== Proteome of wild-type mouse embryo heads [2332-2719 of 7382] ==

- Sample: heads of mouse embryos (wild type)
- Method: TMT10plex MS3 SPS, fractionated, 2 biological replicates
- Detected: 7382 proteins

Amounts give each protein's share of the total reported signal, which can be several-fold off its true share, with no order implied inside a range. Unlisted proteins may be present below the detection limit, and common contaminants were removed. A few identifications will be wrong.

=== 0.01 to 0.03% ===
- Afap1, Actin filament-associated protein 1
- Akr1e2, 1,5-anhydro-D-fructose reductase
- Alad, Delta-aminolevulinic acid dehydratase
- Aldh4a1, Delta-1-pyrroline-5-carboxylate dehydrogenase, mitochondrial
- Ankrd13a, Ankyrin repeat domain-containing protein 13A
- Anpep, Aminopeptidase N
- Ap2s1, AP-2 complex subunit sigma
- Arf5, ADP-ribosylation factor 5
- Arfgef2, Brefeldin A-inhibited guanine nucleotide-exchange protein 2
- Arhgef40, Rho guanine nucleotide exchange factor 40
- Armcx2, Armadillo repeat-containing X-linked protein 2
- Armh3, Armadillo-like helical domain-containing protein 3
- Arpc5, Actin-related protein 2/3 complex subunit 5
- Arpin, Arpin
- Arpp19, cAMP-regulated phosphoprotein 19
- As3mt, Arsenite methyltransferase
- Asap1, Arf-GAP with SH3 domain, ANK repeat and PH domain-containing protein 1
- Asl, Argininosuccinate lyase
- Atad5, ATPase family AAA domain-containing protein 5
- Atf7ip, Activating transcription factor 7-interacting protein 1
- Atp1b3, Sodium/potassium-transporting ATPase subunit beta-3
- Atp2b1, Plasma membrane calcium-transporting ATPase 1
- Atp6v1f, V-type proton ATPase subunit F
- Bag2, BAG family molecular chaperone regulator 2
- Bag5, BAG family molecular chaperone regulator 5
- Baz1a, Bromodomain adjacent to zinc finger domain protein 1A
- Bccip, BRCA2 and CDKN1A-interacting protein
- Bdh1, D-beta-hydroxybutyrate dehydrogenase, mitochondrial
- Bicd2, Protein bicaudal D homolog 2
- Bpnt1, 3'(2'),5'-bisphosphate nucleotidase 1
- Brap, BRCA1-associated protein
- Brd8, Bromodomain-containing protein 8
- Brix1, Ribosome biogenesis protein BRX1 homolog
- Carnmt1, Carnosine N-methyltransferase
- Cc2d1b, Coiled-coil and C2 domain-containing protein 1B
- Ccdc88c, Protein Daple
- Ccnk, Cyclin-K
- Cdh5, Cadherin-5
- Cdk12, Cyclin-dependent kinase 12
- Cdk6, Cyclin-dependent kinase 6
- Cdk7, Cyclin-dependent kinase 7
- Cep120, Centrosomal protein of 120 kDa
- Cep97, Centrosomal protein of 97 kDa
- Cfdp1, Craniofacial development protein 1
- Chaf1b, Chromatin assembly factor 1 subunit B
- Chmp7, Charged multivesicular body protein 7
- Cirbp, Cold-inducible RNA-binding protein
- Cisd1, CDGSH iron-sulfur domain-containing protein 1
- Clpp, ATP-dependent Clp protease proteolytic subunit, mitochondrial
- Clptm1, Putative lipid scramblase CLPTM1
- Clstn1, Calsyntenin-1
- Clybl, Citramalyl-CoA lyase, mitochondrial
- Cmip, C-Maf-inducing protein
- Cmss1, Protein CMSS1
- Cnot9, CCR4-NOT transcription complex subunit 9
- Cnpy3, Protein canopy homolog 3
- Cog5, Conserved oligomeric Golgi complex subunit 5
- Cog8, Conserved oligomeric Golgi complex subunit 8
- Col5a1, Collagen alpha-1(V) chain
- Comt, Catechol O-methyltransferase
- Cops7a, COP9 signalosome complex subunit 7a
- Cox4i1, Cytochrome c oxidase subunit 4 isoform 1, mitochondrial
- Cox7a2, Cytochrome c oxidase subunit 7A2, mitochondrial
- Cpeb4, Cytoplasmic polyadenylation element-binding protein 4
- Cpne1, Copine-1
- Cpsf4, Cleavage and polyadenylation specificity factor subunit 4
- Crip2, Cysteine-rich protein 2
- Csnk2b, Casein kinase II subunit beta
- Cspg4, Chondroitin sulfate proteoglycan 4
- Cwc27, Spliceosome-associated protein CWC27 homolog
- Cyrib, CYFIP-related Rac1 interactor B
- Czib, CXXC motif containing zinc binding protein
- Daam1, Disheveled-associated activator of morphogenesis 1
- Dcp1a, mRNA-decapping enzyme 1A
- Dctn6, Dynactin subunit 6
- Ddost, Dolichyl-diphosphooligosaccharide--protein glycosyltransferase 48 kDa subunit
- Ddx49, Probable ATP-dependent RNA helicase DDX49
- Dennd4c, DENN domain-containing protein 4C
- Des, Desmin
- Dmap1, DNA methyltransferase 1-associated protein 1
- Dnajb1, DnaJ homolog subfamily B member 1
- Dnajb4, DnaJ homolog subfamily B member 4
- Dnttip2, Deoxynucleotidyltransferase terminal-interacting protein 2
- Dtymk, Thymidylate kinase
- Eci2, Enoyl-CoA delta isomerase 2
- Edc3, Enhancer of mRNA-decapping protein 3
- Efnb1, Ephrin-B1
- Efnb2, Ephrin-B2
- Elp4, Elongator complex protein 4
- Emd, Emerin
- Ensa, Alpha-endosulfine
- Epha4, Ephrin type-A receptor 4
- Epm2aip1, EPM2A-interacting protein 1
- Ergic3, Endoplasmic reticulum-Golgi intermediate compartment protein 3
- Erh, Enhancer of rudimentary homolog
- F13a1, Coagulation factor XIII A chain
- Fads2, Acyl-CoA 6-desaturase
- Fam98a, Protein FAM98A
- Fbxo22, F-box only protein 22
- Fbxw8, F-box/WD repeat-containing protein 8
- Fen1, Flap endonuclease 1
- Flrt3, Leucine-rich repeat transmembrane protein FLRT3
- Fndc3a, Fibronectin type-III domain-containing protein 3A
- Fnta, Protein farnesyltransferase/geranylgeranyltransferase type-1 subunit alpha
- Fsd1, Fibronectin type III and SPRY domain-containing protein 1
- Fxr2, RNA-binding protein FXR2
- Gaa, Lysosomal alpha-glucosidase
- Gcat, 2-amino-3-ketobutyrate coenzyme A ligase, mitochondrial
- Gfm1, Elongation factor G, mitochondrial
- Gmeb2, Glucocorticoid modulatory element-binding protein 2
- Gmpr2, GMP reductase 2
- Grip1, Glutamate receptor-interacting protein 1
- Gstk1, Glutathione S-transferase kappa 1
- Gtf2f1, General transcription factor IIF subunit 1
- Gtf3c2, General transcription factor 3C polypeptide 2
- H1-1, Histone H1.1
- Hacd3, Very-long-chain (3R)-3-hydroxyacyl-CoA dehydratase 3
- Haus3, HAUS augmin-like complex subunit 3
- Haus5, HAUS augmin-like complex subunit 5
- Hdhd2, Haloacid dehalogenase-like hydrolase domain-containing protein 2
- Hmgcr, 3-hydroxy-3-methylglutaryl-coenzyme A reductase
- Hmgn2, Non-histone chromosomal protein HMG-17
- Hsdl2, Hydroxysteroid dehydrogenase-like protein 2
- Hspbp1, Hsp70-binding protein 1
- Ift140, Intraflagellar transport protein 140 homolog
- Ift81, Intraflagellar transport protein 81 homolog
- Ikbip, Inhibitor of nuclear factor kappa-B kinase-interacting protein
- Inpp4a, Inositol polyphosphate-4-phosphatase type I A
- Insr, Insulin receptor
- Ints11, Integrator complex subunit 11
- Irf2bpl, Probable E3 ubiquitin-protein ligase IRF2BPL
- Isg20l2, Interferon-stimulated 20 kDa exonuclease-like 2
- Islr2, Immunoglobulin superfamily containing leucine-rich repeat protein 2
- Isy1, Pre-mRNA-splicing factor ISY1 homolog
- Itch, E3 ubiquitin-protein ligase Itchy
- Kif1a, Kinesin-like protein KIF1A
- Klc4, Kinesin light chain 4
- Kmt2d, Histone-lysine N-methyltransferase 2D
- Knop1, Lysine-rich nucleolar protein 1
- Lamp2, Lysosome-associated membrane glycoprotein 2
- Lsm14b, Protein LSM14 homolog B
- Lztfl1, Leucine zipper transcription factor-like protein 1
- Manf, Mesencephalic astrocyte-derived neurotrophic factor
- Map2k3, Dual specificity mitogen-activated protein kinase kinase 3
- Mapkapk2, MAP kinase-activated protein kinase 2
- Mapre3, Microtubule-associated protein RP/EB family member 3
- Mcam, Cell surface glycoprotein MUC18
- Med4, Mediator of RNA polymerase II transcription subunit 4
- Mical3, [F-actin]-monooxygenase MICAL3
- Mkln1, Muskelin
- Mpst, 3-mercaptopyruvate sulfurtransferase
- Mre11, Double-strand break repair protein MRE11
- Mrpl10, Large ribosomal subunit protein uL10m
- Mrpl11, Large ribosomal subunit protein uL11m
- Mrpl19, Large ribosomal subunit protein bL19m
- Mrpl37, Large ribosomal subunit protein mL37
- Mrpl45, Large ribosomal subunit protein mL45
- Mrps31, Small ribosomal subunit protein mS31
- Msi2, RNA-binding protein Musashi homolog 2
- Mtarc2, Mitochondrial amidoxime reducing component 2
- Mtnd4, NADH-ubiquinone oxidoreductase chain 4
- Naxd, ATP-dependent (S)-NAD(P)H-hydrate dehydratase
- Nck1, SH2/SH3 adapter protein Nck1
- Ncs1, Neuronal calcium sensor 1
- Ndufa4, Cytochrome c oxidase subunit NDUFA4
- Ndufa6, NADH dehydrogenase [ubiquinone] 1 alpha subcomplex subunit 6
- Ndufaf2, NADH dehydrogenase [ubiquinone] 1 alpha subcomplex assembly factor 2
- Nedd4l, E3 ubiquitin-protein ligase NEDD4-like
- Nell2, Protein kinase C-binding protein NELL2
- Nfatc4, Nuclear factor of activated T-cells, cytoplasmic 4
- Nol8, Nucleolar protein 8
- Nol9, Polynucleotide 5'-hydroxyl-kinase NOL9
- Nop16, Nucleolar protein 16
- Nt5c3b, 7-methylguanosine phosphate-specific 5'-nucleotidase
- Nudt16l1, Tudor-interacting repair regulator protein
- Nufip2, FMR1-interacting protein NUFIP2
- Osbpl2, Oxysterol-binding protein-related protein 2
- Otud7b, OTU domain-containing protein 7B
- P3h1, Prolyl 3-hydroxylase 1
- Pabpn1, Polyadenylate-binding protein 2
- Pacs2, Phosphofurin acidic cluster sorting protein 2
- Pacsin2, Protein kinase C and casein kinase substrate in neurons protein 2
- Parg, Poly(ADP-ribose) glycohydrolase
- Parva, Alpha-parvin
- Pcid2, PCI domain-containing protein 2
- Pcnp, PEST proteolytic signal-containing nuclear protein
- Pdcl, Phosducin-like protein
- Pdlim5, PDZ and LIM domain protein 5
- Pdxp, Chronophin
- Pdzd8, PDZ domain-containing protein 8
- Pex14, Peroxisomal membrane protein PEX14
- Pex5, Peroxisomal targeting signal 1 receptor
- Pgrmc2, Membrane-associated progesterone receptor component 2
- Phc2, Polyhomeotic-like protein 2
- Phldb2, Pleckstrin homology-like domain family B member 2
- Pin1, Peptidyl-prolyl cis-trans isomerase NIMA-interacting 1
- Pip4k2c, Phosphatidylinositol 5-phosphate 4-kinase type-2 gamma
- Plod3, Multifunctional procollagen lysine hydroxylase and glycosyltransferase LH3
- Plpbp, Pyridoxal phosphate homeostasis protein
- Pold2, DNA polymerase delta subunit 2
- Ppm1a, Protein phosphatase 1A
- Ppp1r8, Nuclear inhibitor of protein phosphatase 1
- Ppp4r3b, Serine/threonine-protein phosphatase 4 regulatory subunit 3B
- Prex1, Phosphatidylinositol 3,4,5-trisphosphate-dependent Rac exchanger 1 protein
- Prim1, DNA primase small subunit
- Prkab1, 5'-AMP-activated protein kinase subunit beta-1
- Prkg1, cGMP-dependent protein kinase 1
- Prps1, Ribose-phosphate pyrophosphokinase 1
- Prpsap1, Phosphoribosyl pyrophosphate synthase-associated protein 1
- Prxl2a, Peroxiredoxin-like 2A
- Psmb2, Proteasome subunit beta type-2
- Psmg2, Proteasome assembly chaperone 2
- Ptgfrn, Prostaglandin F2 receptor negative regulator
- Ptgr1, Prostaglandin reductase 1
- Q3TQI7, Splicing factor C9orf78 homolog
- Rab3a, Ras-related protein Rab-3A
- Rabep2, Rab GTPase-binding effector protein 2
- Rap1a, Ras-related protein Rap-1A
- Rap1b, Ras-related protein Rap-1b
- Rapgef2, Rap guanine nucleotide exchange factor 2
- Rbl1, Retinoblastoma-like protein 1
- Rictor, Rapamycin-insensitive companion of mTOR
- Rmdn3, Regulator of microtubule dynamics protein 3
- Rngtt, mRNA-capping enzyme
- Rpp38, Ribonuclease P protein subunit p38
- Rrs1, Ribosome biogenesis regulatory protein homolog
- Rwdd1, RWD domain-containing protein 1
- Sap18, Histone deacetylase complex subunit SAP18
- Sbno1, Protein strawberry notch homolog 1
- Scarb2, Lysosome membrane protein 2
- Sdad1, Protein SDA1 homolog
- Sdf4, 45 kDa calcium-binding protein
- Seh1l, Nucleoporin SEH1
- Sel1l, Protein sel-1 homolog 1
- Selenoh, Selenoprotein H
- Septin11, Septin-11
- Serpina1b, Alpha-1-antitrypsin 1-2
- Sf3b6, Splicing factor 3B subunit 6
- Sfn, 14-3-3 protein sigma
- Shroom2, Protein Shroom2
- Sik3, Serine/threonine-protein kinase SIK3
- Sirt1, NAD-dependent protein deacetylase sirtuin-1
- Skt, Sickle tail protein
- Slc25a22, Mitochondrial glutamate carrier 1
- Slc27a4, Long-chain fatty acid transport protein 4
- Slc2a1, Solute carrier family 2, facilitated glucose transporter member 1
- Slc38a10, Solute carrier family 38 member 10
- Smap, Small acidic protein
- Smarcd3, SWI/SNF-related matrix-associated actin-dependent regulator of chromatin subfamily D member 3
- Smndc1, Survival of motor neuron-related-splicing factor 30
- Snap23, Synaptosomal-associated protein 23
- Snap29, Synaptosomal-associated protein 29
- Snx27, Sorting nexin-27
- Snx30, Sorting nexin-30
- Snx9, Sorting nexin-9
- Src, Proto-oncogene tyrosine-protein kinase Src
- Srcin1, SRC kinase signaling inhibitor 1
- Sri, Sorcin
- Srp9, Signal recognition particle 9 kDa protein
- Srpk2, SRSF protein kinase 2
- Srprb, Signal recognition particle receptor subunit beta
- Srsf7, Serine/arginine-rich splicing factor 7
- Ssr1, Translocon-associated protein subunit alpha
- Stau2, Double-stranded RNA-binding protein Staufen homolog 2
- Strn3, Striatin-3
- Stx12, Syntaxin-12
- Sun1, SUN domain-containing protein 1
- Synpo, Synaptopodin
- Tacc2, Transforming acidic coiled-coil-containing protein 2
- Tbl1xr1, F-box-like/WD repeat-containing protein TBL1XR1
- Tcf12, Transcription factor 12
- Tdrd3, Tudor domain-containing protein 3
- Terf2ip, Telomeric repeat-binding factor 2-interacting protein 1
- Tkfc, Triokinase/FMN cyclase
- Tmx1, Thioredoxin-related transmembrane protein 1
- Tpd52l2, Tumor protein D54
- Tpm3, Tropomyosin alpha-3 chain
- Trim3, Tripartite motif-containing protein 3
- Trim32, E3 ubiquitin-protein ligase TRIM32
- Trip13, Pachytene checkpoint protein 2 homolog
- Trmt5, tRNA (guanine(37)-N(1))-methyltransferase
- Tsc2, Tuberin
- Tsn, Translin
- Tubgcp3, Gamma-tubulin complex component 3
- Tut1, Speckle targeted PIP5K1A-regulated poly(A) polymerase
- Txndc12, Thioredoxin domain-containing protein 12
- U2af1, Splicing factor U2AF 35 kDa subunit
- Ublcp1, Ubiquitin-like domain-containing CTD phosphatase 1
- Ubr3, E3 ubiquitin-protein ligase UBR3
- Ubr7, Putative E3 ubiquitin-protein ligase UBR7
- Ubxn1, UBX domain-containing protein 1
- Uqcrb, Cytochrome b-c1 complex subunit 7
- Vasp, Vasodilator-stimulated phosphoprotein
- Vps26b, Vacuolar protein sorting-associated protein 26B
- Vps4a, Vacuolar protein sorting-associated protein 4A
- Vps50, Syndetin
- Vwa8, von Willebrand factor A domain-containing protein 8
- Wac, WW domain-containing adapter protein with coiled-coil
- Wdr12, Ribosome biogenesis protein WDR12
- Wdr19, WD repeat-containing protein 19
- Wdr37, WD repeat-containing protein 37
- Wdr46, WD repeat-containing protein 46
- Wdr5, WD repeat-containing protein 5
- Wdr70, WD repeat-containing protein 70
- Xpo6, Exportin-6
- Yipf3, Protein YIPF3
- Zc3hav1l, Zinc finger CCCH-type antiviral protein 1-like
- Zc3hc1, Zinc finger C3HC-type protein 1
- Zeb1, Zinc finger E-box-binding homeobox 1
- Zpr1, Zinc finger protein ZPR1

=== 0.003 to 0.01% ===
- Acadsb, Short/branched chain specific acyl-CoA dehydrogenase, mitochondrial
- Acsl4, Long-chain-fatty-acid--CoA ligase 4
- Akt3, RAC-gamma serine/threonine-protein kinase
- Anxa1, Annexin A1
- Arfgap1, ADP-ribosylation factor GTPase-activating protein 1
- Arhgap12, Rho GTPase-activating protein 12
- Arl1, ADP-ribosylation factor-like protein 1
- Armt1, Damage-control phosphatase ARMT1
- Camk2g, Calcium/calmodulin-dependent protein kinase type II subunit gamma
- Cap2, Adenylyl cyclase-associated protein 2
- Ccz1, Vacuolar fusion protein CCZ1 homolog
- Cert1, Ceramide transfer protein
- Cfi, Complement factor I
- Cog3, Conserved oligomeric Golgi complex subunit 3
- Col3a1, Collagen alpha-1(III) chain
- Commd5, COMM domain-containing protein 5
- Coro1a, Coronin-1A
- Dctd, Deoxycytidylate deaminase
- Edf1, Endothelial differentiation-related factor 1
- Eipr1, EARP and GARP complex-interacting protein 1
- Elavl2, ELAV-like protein 2
- Elavl3, ELAV-like protein 3
- Eny2, Transcription and mRNA export factor ENY2
- Flot1, Flotillin-1
- Fn3krp, Ketosamine-3-kinase
- Gga1, ADP-ribosylation factor-binding protein GGA1
- Gja1, Gap junction alpha-1 protein
- Grsf1, G-rich sequence factor 1
- Hook1, Protein Hook homolog 1
- Kdm2a, Lysine-specific demethylase 2A
- Khdc4, KH homology domain-containing protein 4
- Kif3a, Kinesin-like protein KIF3A
- Kifap3, Kinesin-associated protein 3
- Man2b1, Lysosomal alpha-mannosidase
- Mib1, E3 ubiquitin-protein ligase MIB1
- Mrpl1, Large ribosomal subunit protein uL1m
- Mtx1, Metaxin-1
- Mtx2, Metaxin-2
- Mvd, Diphosphomevalonate decarboxylase
- Myg1, MYG1 exonuclease
- Neo1, Neogenin
- Nf2, Merlin
- Nfia, Nuclear factor 1 A-type
- Osbpl1a, Oxysterol-binding protein-related protein 1
- P03987, Ig gamma-3 chain C region
- Pask, PAS domain-containing serine/threonine-protein kinase
- Pck2, Phosphoenolpyruvate carboxykinase [GTP], mitochondrial
- Pdcd5, Programmed cell death protein 5
- Pikfyve, 1-phosphatidylinositol 3-phosphate 5-kinase
- Pmpcb, Mitochondrial-processing peptidase subunit beta
- Ppic, Peptidyl-prolyl cis-trans isomerase C
- Ppp1ca, Serine/threonine-protein phosphatase PP1-alpha catalytic subunit
- Prkrip1, PRKR-interacting protein 1
- Prmt7, Protein arginine N-methyltransferase 7
- Ralgapa1, Ral GTPase-activating protein subunit alpha-1
- Ralgps2, Ras-specific guanine nucleotide-releasing factor RalGPS2
- Recql, ATP-dependent DNA helicase Q1
- Rfc3, Replication factor C subunit 3
- Rprd1b, Regulation of nuclear pre-mRNA domain-containing protein 1B
- Sfrp2, Secreted frizzled-related protein 2
- Slmap, Sarcolemmal membrane-associated protein
- Snx18, Sorting nexin-18
- Sorl1, Sortilin-related receptor
- Spag7, Sperm-associated antigen 7
- Tagln, Transgelin
- Taok2, Serine/threonine-protein kinase TAO2
- Tbc1d9b, TBC1 domain family member 9B
- Tor1aip1, Torsin-1A-interacting protein 1
- Trmt112, Multifunctional methyltransferase subunit TRM112-like protein
- Ube3c, Ubiquitin-protein ligase E3C
- Ufc1, Ubiquitin-fold modifier-conjugating enzyme 1
- Utp3, Something about silencing protein 10
- Washc4, WASH complex subunit 4
- Wfs1, Wolframin
- Wls, Protein wntless homolog
- Wnk2, Serine/threonine-protein kinase WNK2
- Zmiz1, Zinc finger MIZ domain-containing protein 1
- Zzef1, Zinc finger ZZ-type and EF-hand domain-containing protein 1